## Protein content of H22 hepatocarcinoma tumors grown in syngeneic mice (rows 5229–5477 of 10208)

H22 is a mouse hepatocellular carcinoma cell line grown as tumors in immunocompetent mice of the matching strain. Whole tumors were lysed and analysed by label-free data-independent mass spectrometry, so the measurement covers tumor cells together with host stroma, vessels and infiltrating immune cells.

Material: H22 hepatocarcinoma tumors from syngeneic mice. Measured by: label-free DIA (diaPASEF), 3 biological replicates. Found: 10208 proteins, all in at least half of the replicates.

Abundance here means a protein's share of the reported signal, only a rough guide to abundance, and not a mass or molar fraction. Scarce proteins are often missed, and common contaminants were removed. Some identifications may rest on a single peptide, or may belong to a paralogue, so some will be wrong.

| Rank | Gene name | Accession | Description | Share (ppm) | Seen in |
| --- | --- | --- | --- | --- | --- |
| 5229 | Med4 | Q9CQA5 | Mediator of RNA polymerase II transcription subunit 4 | 12 | 3/3 |
| 5230 | Ascc1 | Q9D8Z1 | Activating signal cointegrator 1 complex subunit 1 | 12 | 3/3 |
| 5231 | Tm2d3 | Q8BJ83 | TM2 domain-containing protein 3 | 12 | 3/3 |
| 5232 | Numbl | O08919 | Numb-like protein | 12 | 3/3 |
| 5233 | Smap1 | Q91VZ6 | Stromal membrane-associated protein 1 | 12 | 3/3 |
| 5234 | Arhgap5 | P97393 | Rho GTPase-activating protein 5 | 12 | 3/3 |
| 5235 | Gan | Q8CA72 | Gigaxonin | 12 | 3/3 |
| 5236 | Creg1 | O88668 | Protein CREG1 | 12 | 3/3 |
| 5237 | Arih2 | Q9Z1K6 | E3 ubiquitin-protein ligase ARIH2 | 12 | 3/3 |
| 5238 | Ostm1 | Q8BGT0 | Osteopetrosis-associated transmembrane protein 1 | 12 | 3/3 |
| 5239 | Aar2 | Q9D2V5 | Protein AAR2 homolog | 12 | 3/3 |
| 5240 | Dcxr | Q91X52 | L-xylulose reductase | 12 | 3/3 |
| 5241 | Rabgef1 | Q9JM13 | Rab5 GDP/GTP exchange factor | 12 | 3/3 |
| 5242 | Sdhaf3 | Q8BQU3 | Succinate dehydrogenase assembly factor 3, mitochondrial | 12 | 3/3 |
| 5243 | Ppfia3 | P60469 | Liprin-alpha-3 | 12 | 3/3 |
| 5244 | Asb3 | Q9WV72 | Ankyrin repeat and SOCS box protein 3 | 12 | 3/3 |
| 5245 | Olr1 | Q9EQ09 | Oxidized low-density lipoprotein receptor 1 | 12 | 3/3 |
| 5246 | Shoc2 | O88520 | Leucine-rich repeat protein SHOC-2 | 12 | 3/3 |
| 5247 | Micall2 | Q3TN34 | MICAL-like protein 2 | 12 | 3/3 |
| 5248 | Inpp5k | Q8C5L6 | Inositol polyphosphate 5-phosphatase K | 12 | 3/3 |
| 5249 | Ckap2 | Q3V1H1 | Cytoskeleton-associated protein 2 | 12 | 3/3 |
| 5250 | Ormdl3 | Q9CPZ6 | ORM1-like protein 3 | 12 | 3/3 |
| 5251 | Slit2 | Q9R1B9 | Slit homolog 2 protein | 12 | 3/3 |
| 5252 | Riok1 | Q922Q2 | Serine/threonine-protein kinase RIO1 | 12 | 3/3 |
| 5253 | Commd6 | Q3V4B5 | COMM domain-containing protein 6 | 12 | 3/3 |
| 5254 | Rmnd5a | Q80YQ8 | E3 ubiquitin-protein ligase RMND5A | 12 | 3/3 |
| 5255 | Dclk1 | Q9JLM8 | Serine/threonine-protein kinase DCLK1 | 12 | 3/3 |
| 5256 | Exoc6 | Q8R313 | Exocyst complex component 6 | 12 | 3/3 |
| 5257 | Pole4 | Q9CQ36 | DNA polymerase epsilon subunit 4 | 12 | 3/3 |
| 5258 | Snrnp27 | Q8K194 | U4/U6.U5 small nuclear ribonucleoprotein 27 kDa protein | 12 | 3/3 |
| 5259 | Camk2a | P11798 | Calcium/calmodulin-dependent protein kinase type II subunit alpha | 12 | 3/3 |
| 5260 | Fras1 | Q80T14 | Extracellular matrix organizing protein FRAS1 | 12 | 3/3 |
| 5261 | Hmcn1 | D3YXG0 | Hemicentin-1 | 12 | 3/3 |
| 5262 | Acss2 | Q9QXG4 | Acetyl-coenzyme A synthetase, cytoplasmic | 12 | 3/3 |
| 5263 | Ndrg2 | Q9QYG0 | Protein NDRG2 | 12 | 3/3 |
| 5264 | Clec5a | Q9R007 | C-type lectin domain family 5 member A | 12 | 3/3 |
| 5265 | Thtpa | Q8JZL3 | Thiamine-triphosphatase | 12 | 3/3 |
| 5266 | Gramd1a | Q8VEF1 | Protein Aster-A | 12 | 3/3 |
| 5267 | Dvl2 | Q60838 | Segment polarity protein dishevelled homolog DVL-2 | 12 | 3/3 |
| 5268 | Lsm10 | Q8QZX5 | U7 snRNA-associated Sm-like protein LSm10 | 12 | 3/3 |
| 5269 | Mepce | Q8K3A9 | 7SK snRNA methylphosphate capping enzyme | 12 | 3/3 |
| 5270 | Slc25a19 | Q9DAM5 | Mitochondrial thiamine pyrophosphate carrier | 12 | 3/3 |
| 5271 | Gga3 | Q8BMI3 | ADP-ribosylation factor-binding protein GGA3 | 12 | 3/3 |
| 5272 | Ascc2 | Q91WR3 | Activating signal cointegrator 1 complex subunit 2 | 12 | 3/3 |
| 5273 | Mrps14 | Q9CR88 | Small ribosomal subunit protein uS14m | 12 | 3/3 |
| 5274 | Mettl3 | Q8C3P7 | N(6)-adenosine-methyltransferase catalytic subunit METTL3 | 12 | 3/3 |
| 5275 | Ube2l6 | Q9QZU9 | Ubiquitin/ISG15-conjugating enzyme E2 L6 | 12 | 3/3 |
| 5276 | Fam210b | Q9D8B6 | Protein FAM210B, mitochondrial | 12 | 3/3 |
| 5277 | Ppox | P51175 | Protoporphyrinogen oxidase | 12 | 3/3 |
| 5278 | Ift22 | Q9DAI2 | Intraflagellar transport protein 22 homolog | 12 | 3/3 |
| 5279 | Gtf3c2 | Q8BL74 | General transcription factor 3C polypeptide 2 | 12 | 3/3 |
| 5280 | P01819 | P01819 | Ig heavy chain V region MOPC 141 | 11 | 3/3 |
| 5281 | Dhdh | Q9DBB8 | Trans-1,2-dihydrobenzene-1,2-diol dehydrogenase | 11 | 3/3 |
| 5282 | Cox15 | Q8BJ03 | Heme A synthase COX15 | 11 | 3/3 |
| 5283 | Ccdc43 | Q9CR29 | Coiled-coil domain-containing protein 43 | 11 | 3/3 |
| 5284 | Slc43a3 | A2AVZ9 | Equilibrative nucleobase transporter 1 | 11 | 3/3 |
| 5285 | Med24 | Q99K74 | Mediator of RNA polymerase II transcription subunit 24 | 11 | 3/3 |
| 5286 | Cmc2 | Q8K199 | COX assembly mitochondrial protein 2 homolog | 11 | 3/3 |
| 5287 | Zwint | Q9CQU5 | Outer kinetochore KNL1 complex subunit ZWINT | 11 | 3/3 |
| 5288 | Cdh11 | P55288 | Cadherin-11 | 11 | 3/3 |
| 5289 | Ifih1 | Q8R5F7 | Interferon-induced helicase C domain-containing protein 1 | 11 | 3/3 |
| 5290 | Nqo1 | Q64669 | NAD(P)H dehydrogenase [quinone] 1 | 11 | 3/3 |
| 5291 | Ehmt1 | Q5DW34 | Histone-lysine N-methyltransferase EHMT1 | 11 | 3/3 |
| 5292 | Pdss2 | Q33DR3 | All trans-polyprenyl-diphosphate synthase PDSS2 | 11 | 3/3 |
| 5293 | Eef2k | O08796 | Eukaryotic elongation factor 2 kinase | 11 | 3/3 |
| 5294 | Tasor | Q69ZR9 | Protein TASOR | 11 | 3/3 |
| 5295 | Dhx57 | Q6P5D3 | Putative ATP-dependent RNA helicase DHX57 | 11 | 3/3 |
| 5296 | Tbck | Q8BM85 | TBC domain-containing protein kinase-like protein | 11 | 3/3 |
| 5297 | Exosc5 | Q9CRA8 | Exosome complex component RRP46 | 11 | 3/3 |
| 5298 | Ankzf1 | Q80UU1 | tRNA endonuclease ANKZF1 | 11 | 3/3 |
| 5299 | Themis2 | Q91YX0 | Protein THEMIS2 | 11 | 3/3 |
| 5300 | P2rx7 | Q9Z1M0 | P2X purinoceptor 7 | 11 | 3/3 |
| 5301 | Tvp23b | Q9D8T4 | Golgi apparatus membrane protein TVP23 homolog B | 11 | 3/3 |
| 5302 | Dhrs13 | Q5SS80 | Dehydrogenase/reductase SDR family member 13 | 11 | 3/3 |
| 5303 | Atp8a1 | P70704 | Phospholipid-transporting ATPase IA | 11 | 3/3 |
| 5304 | Hemk2 | Q6SKR2 | Methyltransferase HEMK2 | 11 | 3/3 |
| 5305 | Hexim1 | Q8R409 | Protein HEXIM1 | 11 | 3/3 |
| 5306 | Tmem123 | Q91Z22 | Porimin | 11 | 3/3 |
| 5307 | Tp53rkb | Q99PW4 | EKC/KEOPS complex subunit Tp53rkb | 11 | 3/3 |
| 5308 | Bloc1s1 | O55102 | Biogenesis of lysosome-related organelles complex 1 subunit 1 | 11 | 3/3 |
| 5309 | Irf5 | P56477 | Interferon regulatory factor 5 | 11 | 3/3 |
| 5310 | Cactin | Q9CS00 | Splicing factor Cactin | 11 | 3/3 |
| 5311 | Rprd1a | Q8VDS4 | Regulation of nuclear pre-mRNA domain-containing protein 1A | 11 | 3/3 |
| 5312 | Abcb1b | P06795 | ATP-dependent translocase ABCB1 | 11 | 3/3 |
| 5313 | Ndst1 | Q3UHN9 | Bifunctional heparan sulfate N-deacetylase/N-sulfotransferase 1 | 11 | 3/3 |
| 5314 | Ephb3 | P54754 | Ephrin type-B receptor 3 | 11 | 3/3 |
| 5315 | Atp2c1 | Q80XR2 | Calcium-transporting ATPase type 2C member 1 | 11 | 3/3 |
| 5316 | Zmym2 | Q9CU65 | Zinc finger MYM-type protein 2 | 11 | 3/3 |
| 5317 | Usp6nl | Q80XC3 | USP6 N-terminal-like protein | 11 | 3/3 |
| 5318 | Tbc1d2 | B1AVH7 | TBC1 domain family member 2A | 11 | 3/3 |
| 5319 | Noa1 | Q9JJG9 | Nitric oxide-associated protein 1 | 11 | 3/3 |
| 5320 | Mtx2 | O88441 | Metaxin-2 | 11 | 3/3 |
| 5321 | Tdrd7 | Q8K1H1 | Tudor domain-containing protein 7 | 11 | 3/3 |
| 5322 | Gnpda2 | Q9CRC9 | Glucosamine-6-phosphate deaminase 2 | 11 | 3/3 |
| 5323 | Cd300lf | Q6SJQ7 | CMRF35-like molecule 1 | 11 | 3/3 |
| 5324 | Ypel5 | P62700 | Protein yippee-like 5 | 11 | 3/3 |
| 5325 | Cox19 | Q8K0C8 | Cytochrome c oxidase assembly protein COX19 | 11 | 3/3 |
| 5326 | Pcbd1 | P61458 | Pterin-4-alpha-carbinolamine dehydratase | 11 | 3/3 |
| 5327 | Vipas39 | Q8BGQ1 | Spermatogenesis-defective protein 39 homolog | 11 | 3/3 |
| 5328 | Tbc1d22a | Q8R5A6 | TBC1 domain family member 22A | 11 | 3/3 |
| 5329 | Trip12 | G5E870 | E3 ubiquitin-protein ligase TRIP12 | 11 | 3/3 |
| 5330 | Cnot8 | Q9D8X5 | CCR4-NOT transcription complex subunit 8 | 11 | 3/3 |
| 5331 | Masp2 | Q91WP0 | Mannan-binding lectin serine protease 2 | 11 | 3/3 |
| 5332 | Atp6v0d2 | Q80SY3 | V-type proton ATPase subunit d 2 | 11 | 3/3 |
| 5333 | Meak7 | Q8K0P3 | MTOR-associated protein MEAK7 | 11 | 3/3 |
| 5334 | Slc7a6 | Q8BGK6 | Y+L amino acid transporter 2 | 11 | 3/3 |
| 5335 | Litaf | Q9JLJ0 | Lipopolysaccharide-induced tumor necrosis factor-alpha factor homolog | 11 | 3/3 |
| 5336 | Apob | E9Q414 | Apolipoprotein B-100 | 11 | 3/3 |
| 5337 | Dtd2 | Q8BHA3 | D-aminoacyl-tRNA deacylase 2 | 11 | 3/3 |
| 5338 | Gpr108 | Q91WD0 | Protein GPR108 | 11 | 3/3 |
| 5339 | Orc1 | Q9Z1N2 | Origin recognition complex subunit 1 | 11 | 3/3 |
| 5340 | Atp8b2 | P98199 | Phospholipid-transporting ATPase ID | 11 | 3/3 |
| 5341 | Bnip2 | O54940 | BCL2/adenovirus E1B 19 kDa protein-interacting protein 2 | 11 | 3/3 |
| 5342 | Ralbp1 | Q62172 | RalA-binding protein 1 | 11 | 3/3 |
| 5343 | Cnot6l | Q8VEG6 | CCR4-NOT transcription complex subunit 6-like | 11 | 3/3 |
| 5344 | Kdm4a | Q8BW72 | Lysine-specific demethylase 4A | 11 | 3/3 |
| 5345 | Slc35e1 | Q8CD26 | Solute carrier family 35 member E1 | 11 | 3/3 |
| 5346 | Tia1 | P52912 | Cytotoxic granule associated RNA binding protein TIA1 | 11 | 3/3 |
| 5347 | Mgat5 | Q8R4G6 | Alpha-1,6-mannosylglycoprotein 6-beta-N-acetylglucosaminyltransferase A | 11 | 3/3 |
| 5348 | Mrpl54 | Q9CPW3 | Large ribosomal subunit protein mL54 | 11 | 3/3 |
| 5349 | Chuk | Q60680 | Inhibitor of nuclear factor kappa-B kinase subunit alpha | 11 | 3/3 |
| 5350 | Satb2 | Q8VI24 | DNA-binding protein SATB2 | 11 | 3/3 |
| 5351 | Usp46 | P62069 | Ubiquitin carboxyl-terminal hydrolase 46 | 11 | 3/3 |
| 5352 | Arhgap30 | Q640N3 | Rho GTPase-activating protein 30 | 11 | 3/3 |
| 5353 | Samd4b | Q80XS6 | Protein Smaug homolog 2 | 11 | 3/3 |
| 5354 | Prkab2 | Q6PAM0 | 5'-AMP-activated protein kinase subunit beta-2 | 11 | 3/3 |
| 5355 | Was | P70315 | Actin nucleation-promoting factor WAS | 11 | 3/3 |
| 5356 | Thg1l | Q9CY52 | Probable tRNA(His) guanylyltransferase | 11 | 3/3 |
| 5357 | Cux1 | P53564 | Homeobox protein cut-like 1 | 11 | 3/3 |
| 5358 | Tnfrsf10b | Q9QZM4 | Tumor necrosis factor receptor superfamily member 10B | 11 | 3/3 |
| 5359 | Tnfaip8l2 | Q9D8Y7 | Tumor necrosis factor alpha-induced protein 8-like protein 2 | 11 | 3/3 |
| 5360 | Arid2 | E9Q7E2 | AT-rich interactive domain-containing protein 2 | 11 | 3/3 |
| 5361 | Slc39a1 | Q9QZ03 | Zinc transporter ZIP1 | 11 | 3/3 |
| 5362 | Elmod2 | Q8BGF6 | ELMO domain-containing protein 2 | 11 | 3/3 |
| 5363 | Cirbp | P60824 | Cold-inducible RNA-binding protein | 11 | 3/3 |
| 5364 | Gosr2 | O35166 | Golgi SNAP receptor complex member 2 | 11 | 3/3 |
| 5365 | Cyb5r4 | Q3TDX8 | Cytochrome b5 reductase 4 | 11 | 3/3 |
| 5366 | Parl | Q5XJY4 | Presenilin-associated rhomboid-like protein, mitochondrial | 11 | 3/3 |
| 5367 | Rbmx2 | Q8R0F5 | RNA-binding motif protein, X-linked 2 | 11 | 3/3 |
| 5368 | Gpatch8 | A2A6A1 | G patch domain-containing protein 8 | 11 | 3/3 |
| 5369 | Fxn | O35943 | Frataxin, mitochondrial | 11 | 3/3 |
| 5370 | Mcrip2 | Q9CQB2 | MAPK regulated corepressor interacting protein 2 | 11 | 3/3 |
| 5371 | Slc7a6os | Q7TPE5 | Probable RNA polymerase II nuclear localization protein SLC7A6OS | 11 | 3/3 |
| 5372 | Map3k2 | Q61083 | Mitogen-activated protein kinase kinase kinase 2 | 11 | 3/3 |
| 5373 | Tspan6 | O70401 | Tetraspanin-6 | 11 | 3/3 |
| 5374 | Cdc27 | A2A6Q5 | Cell division cycle protein 27 homolog | 11 | 3/3 |
| 5375 | Clk3 | O35492 | Dual specificity protein kinase CLK3 | 11 | 3/3 |
| 5376 | Slc19a1 | P41438 | Reduced folate transporter | 11 | 3/3 |
| 5377 | Tubb3 | Q9ERD7 | Tubulin beta-3 chain | 11 | 3/3 |
| 5378 | Dhrs4 | Q99LB2 | Dehydrogenase/reductase SDR family member 4 | 11 | 3/3 |
| 5379 | Nrp2 | O35375 | Neuropilin-2 | 11 | 3/3 |
| 5380 | Mecp2 | Q9Z2D6 | Methyl-CpG-binding protein 2 | 11 | 3/3 |
| 5381 | Zbtb32 | Q9JKD9 | Zinc finger and BTB domain-containing protein 32 | 11 | 3/3 |
| 5382 | Syne1 | Q6ZWR6 | Nesprin-1 | 11 | 3/3 |
| 5383 | Khdc4 | Q3TCX3 | KH homology domain-containing protein 4 | 11 | 3/3 |
| 5384 | Padi3 | Q9Z184 | Protein-arginine deiminase type-3 | 11 | 3/3 |
| 5385 | Gorasp1 | Q91X51 | Golgi reassembly-stacking protein 1 | 11 | 3/3 |
| 5386 | Znf706 | Q9D115 | Zinc finger protein 706 | 11 | 3/3 |
| 5387 | RO60 | O08848 | RNA-binding protein Ro60 | 11 | 3/3 |
| 5388 | Crp | P14847 | C-reactive protein | 11 | 3/3 |
| 5389 | Nusap1 | Q9ERH4 | Nucleolar and spindle-associated protein 1 | 11 | 3/3 |
| 5390 | Spry2 | Q9QXV8 | Protein sprouty homolog 2 | 11 | 3/3 |
| 5391 | Xpc | P51612 | DNA repair protein complementing XP-C cells homolog | 11 | 3/3 |
| 5392 | Rad18 | Q9QXK2 | E3 ubiquitin-protein ligase RAD18 | 11 | 3/3 |
| 5393 | Cdyl | Q9WTK2 | Chromodomain Y-like protein | 11 | 3/3 |
| 5394 | Snx8 | Q8CFD4 | Sorting nexin-8 | 11 | 3/3 |
| 5395 | Angptl2 | Q9R045 | Angiopoietin-related protein 2 | 11 | 3/3 |
| 5396 | Trpv2 | Q9WTR1 | Transient receptor potential cation channel subfamily V member 2 | 11 | 3/3 |
| 5397 | Gpm6a | P35802 | Neuronal membrane glycoprotein M6-a | 11 | 2/3 |
| 5398 | Sclt1 | G5E861 | Sodium channel and clathrin linker 1 | 11 | 3/3 |
| 5399 | Ogfod1 | Q3U0K8 | Prolyl 3-hydroxylase OGFOD1 | 11 | 3/3 |
| 5400 | Katna1 | Q9WV86 | Katanin p60 ATPase-containing subunit A1 | 11 | 3/3 |
| 5401 | Pten | O08586 | Phosphatidylinositol 3,4,5-trisphosphate 3-phosphatase and dual-specificity protein phosphatase PTEN | 11 | 3/3 |
| 5402 | Orc2 | Q60862 | Origin recognition complex subunit 2 | 11 | 3/3 |
| 5403 | Wdr20 | Q9D5R2 | WD repeat-containing protein 20 | 11 | 3/3 |
| 5404 | Nde1 | Q9CZA6 | Nuclear distribution protein nudE homolog 1 | 11 | 3/3 |
| 5405 | Dpp8 | Q80YA7 | Dipeptidyl peptidase 8 | 11 | 3/3 |
| 5406 | Sfn | O70456 | 14-3-3 protein sigma | 11 | 3/3 |
| 5407 | Zdhhc5 | Q8VDZ4 | Palmitoyltransferase ZDHHC5 | 11 | 3/3 |
| 5408 | Tmem256 | Q5F285 | Transmembrane protein 256 | 11 | 3/3 |
| 5409 | Snupn | Q80W37 | Snurportin-1 | 11 | 3/3 |
| 5410 | Brd9 | Q3UQU0 | Bromodomain-containing protein 9 | 11 | 3/3 |
| 5411 | Bsdc1 | Q80Y55 | BSD domain-containing protein 1 | 11 | 3/3 |
| 5412 | Minpp1 | Q9Z2L6 | Multiple inositol polyphosphate phosphatase 1 | 11 | 3/3 |
| 5413 | Srxn1 | Q9D975 | Sulfiredoxin-1 | 11 | 3/3 |
| 5414 | Dync2li1 | Q8K0T2 | Cytoplasmic dynein 2 light intermediate chain 1 | 11 | 3/3 |
| 5415 | Tsnax | Q9QZE7 | Translin-associated protein X | 11 | 3/3 |
| 5416 | Use1 | Q9CQ56 | Vesicle transport protein USE1 | 11 | 3/3 |
| 5417 | Pdzd7 | E9Q9W7 | PDZ domain-containing protein 7 | 11 | 2/3 |
| 5418 | Pisd | Q8BSF4 | Phosphatidylserine decarboxylase proenzyme, mitochondrial | 11 | 3/3 |
| 5419 | Slc30a1 | Q60738 | Proton-coupled zinc antiporter SLC30A1 | 11 | 3/3 |
| 5420 | Plaat3 | Q8R3U1 | Phospholipase A and acyltransferase 3 | 11 | 3/3 |
| 5421 | Rpusd4 | Q9CWX4 | Pseudouridylate synthase RPUSD4, mitochondrial | 11 | 3/3 |
| 5422 | Usp48 | Q3V0C5 | Ubiquitin carboxyl-terminal hydrolase 48 | 11 | 3/3 |
| 5423 | Pank4 | Q80YV4 | 4'-phosphopantetheine phosphatase | 11 | 3/3 |
| 5424 | Cxxc1 | Q9CWW7 | CXXC-type zinc finger protein 1 | 11 | 3/3 |
| 5425 | Acad11 | Q80XL6 | Acyl-CoA dehydrogenase family member 11 | 11 | 3/3 |
| 5426 | R3hcc1 | Q8BSI6 | R3H and coiled-coil domain-containing protein 1 | 11 | 3/3 |
| 5427 | Ptafr | Q62035 | Platelet-activating factor receptor | 11 | 3/3 |
| 5428 | Slc29a3 | Q99P65 | Equilibrative nucleoside transporter 3 | 11 | 3/3 |
| 5429 | Top3b | Q9Z321 | DNA topoisomerase 3-beta-1 | 11 | 3/3 |
| 5430 | Sys1 | Q78S06 | Protein SYS1 homolog | 11 | 3/3 |
| 5431 | Rel | P15307 | Proto-oncogene c-Rel | 11 | 3/3 |
| 5432 | Als2cl | Q60I26 | ALS2 C-terminal-like protein | 11 | 3/3 |
| 5433 | Gbp5 | Q8CFB4 | Guanylate-binding protein 5 | 11 | 3/3 |
| 5434 | Rgs19 | Q9CX84 | Regulator of G-protein signaling 19 | 11 | 3/3 |
| 5435 | Kri1 | Q8VDQ9 | Protein KRI1 homolog | 11 | 3/3 |
| 5436 | Il2rg | P34902 | Cytokine receptor common subunit gamma | 11 | 3/3 |
| 5437 | Csgalnact2 | Q8C1F4 | Chondroitin sulfate N-acetylgalactosaminyltransferase 2 | 11 | 3/3 |
| 5438 | Rabl3 | Q9D4V7 | Rab-like protein 3 | 11 | 3/3 |
| 5439 | Naalad2 | Q9CZR2 | N-acetylated-alpha-linked acidic dipeptidase 2 | 11 | 3/3 |
| 5440 | Relb | Q04863 | Transcription factor RelB | 11 | 3/3 |
| 5441 | Pnpla6 | Q3TRM4 | Patatin-like phospholipase domain-containing protein 6 | 11 | 3/3 |
| 5442 | Cryzl2 | Q3UNZ8 | Quinone oxidoreductase-like protein 2 | 11 | 3/3 |
| 5443 | Nes | Q6P5H2 | Nestin | 11 | 3/3 |
| 5444 | Fbxo22 | Q78JE5 | F-box only protein 22 | 11 | 3/3 |
| 5445 | Ppp2r5b | Q6PD28 | Serine/threonine-protein phosphatase 2A 56 kDa regulatory subunit beta isoform | 11 | 3/3 |
| 5446 | Ccdc97 | Q9DBT3 | Coiled-coil domain-containing protein 97 | 11 | 3/3 |
| 5447 | Pex3 | Q9QXY9 | Peroxisomal biogenesis factor 3 | 11 | 3/3 |
| 5448 | Zc3h4 | Q6ZPZ3 | Zinc finger CCCH domain-containing protein 4 | 11 | 3/3 |
| 5449 | Gramd4 | Q8CB44 | GRAM domain-containing protein 4 | 11 | 3/3 |
| 5450 | Trim32 | Q8CH72 | E3 ubiquitin-protein ligase TRIM32 | 11 | 3/3 |
| 5451 | Fbxl8 | Q8CIG9 | F-box/LRR-repeat protein 8 | 11 | 3/3 |
| 5452 | Atf1 | P81269 | Cyclic AMP-dependent transcription factor ATF-1 | 11 | 3/3 |
| 5453 | Uhrf2 | Q7TMI3 | E3 ubiquitin-protein ligase UHRF2 | 11 | 3/3 |
| 5454 | Txndc15 | Q6P6J9 | Thioredoxin domain-containing protein 15 | 11 | 3/3 |
| 5455 | Sgce | O70258 | Epsilon-sarcoglycan | 11 | 3/3 |
| 5456 | Smg1 | Q8BKX6 | Serine/threonine-protein kinase SMG1 | 11 | 3/3 |
| 5457 | Smyd2 | Q8R5A0 | N-lysine methyltransferase SMYD2 | 11 | 3/3 |
| 5458 | Smim12 | Q78RX3 | Small integral membrane protein 12 | 11 | 3/3 |
| 5459 | Dmac2 | Q9D7K5 | Distal membrane-arm assembly complex protein 2 | 11 | 3/3 |
| 5460 | Churc1 | Q6DG52 | Protein Churchill | 11 | 3/3 |
| 5461 | Tor2a | Q8R1J9 | Torsin-2A | 11 | 3/3 |
| 5462 | Pop5 | Q9DB28 | Ribonuclease P/MRP protein subunit POP5 | 11 | 3/3 |
| 5463 | Abcc3 | B2RX12 | ATP-binding cassette sub-family C member 3 | 11 | 3/3 |
| 5464 | Mzb1 | Q9D8I1 | Marginal zone B- and B1-cell-specific protein | 11 | 3/3 |
| 5465 | Arrb1 | Q8BWG8 | Beta-arrestin-1 | 11 | 3/3 |
| 5466 | Neu1 | O35657 | Sialidase-1 | 11 | 3/3 |
| 5467 | Gcc2 | Q8CHG3 | GRIP and coiled-coil domain-containing protein 2 | 11 | 3/3 |
| 5468 | Rnpc3 | Q3UZ01 | RNA-binding region-containing protein 3 | 11 | 3/3 |
| 5469 | Epn1 | Q80VP1 | Epsin-1 | 11 | 3/3 |
| 5470 | Mindy3 | Q9CV28 | Ubiquitin carboxyl-terminal hydrolase MINDY-3 | 11 | 3/3 |
| 5471 | Aasdhppt | Q9CQF6 | L-aminoadipate-semialdehyde dehydrogenase-phosphopantetheinyl transferase | 11 | 3/3 |
| 5472 | Numb | Q9QZS3 | Protein numb homolog | 11 | 3/3 |
| 5473 | Ifi211 | P0DOV1 | Interferon-activable protein 211 | 11 | 3/3 |
| 5474 | Ccr2 | P51683 | C-C chemokine receptor type 2 | 11 | 3/3 |
| 5475 | Tprg1l | Q9DBS2 | Tumor protein p63-regulated gene 1-like protein | 10 | 3/3 |
| 5476 | Saal1 | Q9D2C2 | Protein SAAL1 | 10 | 3/3 |
| 5477 | Saraf | Q8R3Q0 | Store-operated calcium entry-associated regulatory factor | 10 | 3/3 |